Title: CLPTM1 – CLPTM1 regulator of GABA type A receptor forward trafficking in Sus scrofa

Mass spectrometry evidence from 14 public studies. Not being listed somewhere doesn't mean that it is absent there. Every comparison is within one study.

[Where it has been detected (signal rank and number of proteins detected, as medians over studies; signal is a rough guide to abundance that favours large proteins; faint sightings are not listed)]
anterior pituitary cells | rank 600 of 6400 (1 study)
stomach fundus | rank 420 of 2400 (1 study)
oocytes | rank 480 of 1700 (1 study)
cecum | rank 720 of 3500 (1 study)
proximal colon | rank 760 of 3500 (1 study)
distal colon | rank 810 of 3200 (1 study)
ileum | rank 940 of 3300 (1 study)
stomach pylorus | rank 990 of 3000 (1 study)
granulosa cells | rank 1100 of 3700 (2 studies, 600 to 1600)
duodenum | rank 1100 of 3500 (1 study)
liver | rank 1700 of 5600 (1 study)
endometrium | rank 2300 of 5100 (1 study)
pituitary gland | rank 2600 of 6400 (1 study)
jejunum | rank 1900 of 3500 (1 study)
pancreatic ductal organoids | rank 3000 of 8300 (1 study)
pancreas | rank 2900 of 6500 (2 studies, 1600 to 4200)
caudate nucleus | rank 3000 of 5100 (1 study)
right ventricle | rank 3200 of 5000 (1 study)
cerebral cortex | rank 3100 of 4600 (1 study)
left atrium | rank 3400 of 5200 (1 study)
lung | rank 3900 of 6100 (1 study)